## Mus musculus Znf521 Zinc finger protein 521

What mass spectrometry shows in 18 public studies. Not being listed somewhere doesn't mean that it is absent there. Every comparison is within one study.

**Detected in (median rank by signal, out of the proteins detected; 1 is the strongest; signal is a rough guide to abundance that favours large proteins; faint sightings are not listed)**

  embryo head | no. 2200 of 7400 (1 study)
  neural stem cells | no. 2200 of 6200 (2 studies, 1000 to 3400)
  retinal progenitor cells | no. 2100 of 4700 (1 study)
  cortical GFP-negative cells | no. 2800 of 4700 (1 study)
  brain | no. 4600 of 9400 (1 study)
  anterior presomitic mesoderm | no. 4300 of 7500 (1 study)
  somites | no. 4400 of 7500 (1 study)
  posterior presomitic mesoderm | no. 4500 of 7400 (1 study)
  cerebellum | no. 4400 of 6700 (2 studies, 4100 to 4700)
  embryonic fibroblasts | no. 5300 of 7700 (1 study)
  striatum | no. 5400 of 7800 (1 study)

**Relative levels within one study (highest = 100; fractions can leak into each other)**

  fractions of neural stem cells: nucleus 100, whole 30, cytosol 17

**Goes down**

  4 weeks vs 1 week of age, in brain of C57BL/6J mice: 1.6x (n=9)
  DSS colitis day 10 vs healthy, in decellularized extracellular matrix of colon from mice: 3x (n=5)
  DSS colitis day 38 vs healthy, in decellularized extracellular matrix of colon from mice: 4.3x (n=5)
  DSS colitis day 80 vs healthy, in decellularized extracellular matrix of colon from mice: 2.7x (n=5)
  Pkp2 conditional knockout vs control, in right ventricle of mice: 1.8x (n=5)

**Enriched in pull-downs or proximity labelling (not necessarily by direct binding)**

  biotin-MBD2a pull-down vs control pull-down, in streptavidin pull-downs from nuclear extracts of mouse embryonic stem cells: quantified only in MBD2a bait (n=3)

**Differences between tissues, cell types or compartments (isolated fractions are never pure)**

  nucleus vs whole cell input, in mouse neural stem cells: 3.3x higher (n=4)
  nucleus vs cytosol, in mouse neural stem cells: 5.7x higher (n=4)

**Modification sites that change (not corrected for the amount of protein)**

  S1179 phosphorylation (Q6KAS7): HBSS starvation (1 h) vs fed DMEM, in ULK1-re-expressing cells, in ULK1/ULK2 double knockout mouse embryonic fibroblasts: 2.6x lower (n=5)
  S273 phosphorylation (Q6KAS7): HBSS starvation (1 h) vs fed DMEM, in ULK1-re-expressing cells, in ULK1/ULK2 double knockout mouse embryonic fibroblasts: 2.7x lower (n=5)
  S546 phosphorylation (Q6KAS7): HBSS starvation (1 h) vs fed DMEM, in ULK1-re-expressing cells, in ULK1/ULK2 double knockout mouse embryonic fibroblasts: 2.1x lower (n=5)
  S605 phosphorylation (Q6KAS7): insulin (100 nM, 10 min) vs no insulin, in dexamethasone-treated cells, in mouse 3T3-L1 adipocytes differentiated in culture: 1.7x higher (n=4)
  S605 phosphorylation (Q6KAS7): HBSS starvation (1 h) vs fed DMEM, in ULK1-re-expressing cells, in ULK1/ULK2 double knockout mouse embryonic fibroblasts: 2.2x lower (n=5)
  S605 phosphorylation (Q6KAS7): 4OHT induction of cRAF-ErT2 (2 h) vs non-induced, both with DMSO, in Erk1-knockout, Erk2-null mouse embryonic stem cells expressing analogue-sensitive Erk2 Q103A and inducible cRAF-ErT2: 1.9x higher (n=3)
  S605 phosphorylation (Q6KAS7): 1-NM-PP1 vs DMSO pretreatment, both with 4OHT induction, in Erk1-knockout, Erk2-null mouse embryonic stem cells expressing analogue-sensitive Erk2 Q103A and inducible cRAF-ErT2: 1.5x lower (n=3)
  S608 phosphorylation (Q6KAS7): insulin (100 nM, 10 min) vs no insulin, in dexamethasone-treated cells, in mouse 3T3-L1 adipocytes differentiated in culture: 1.7x higher (n=4)
  S608 phosphorylation (Q6KAS7): dexamethasone vs untreated, both insulin-stimulated, in mouse 3T3-L1 adipocytes differentiated in culture: 1.6x higher (n=4)
  S608 phosphorylation (Q6KAS7): 4OHT induction of cRAF-ErT2 (2 h) vs non-induced, both with DMSO, in Erk1-knockout, Erk2-null mouse embryonic stem cells expressing analogue-sensitive Erk2 Q103A and inducible cRAF-ErT2: 1.8x higher (n=3)
  S608 phosphorylation (Q6KAS7): 1-NM-PP1 vs DMSO pretreatment, both with 4OHT induction, in Erk1-knockout, Erk2-null mouse embryonic stem cells expressing analogue-sensitive Erk2 Q103A and inducible cRAF-ErT2: 1.6x lower (n=3)
  T615 phosphorylation (Q6KAS7): 4OHT induction of cRAF-ErT2 (2 h) vs non-induced, both with DMSO, in Erk1-knockout, Erk2-null mouse embryonic stem cells expressing analogue-sensitive Erk2 Q103A and inducible cRAF-ErT2: 2.1x higher (n=3)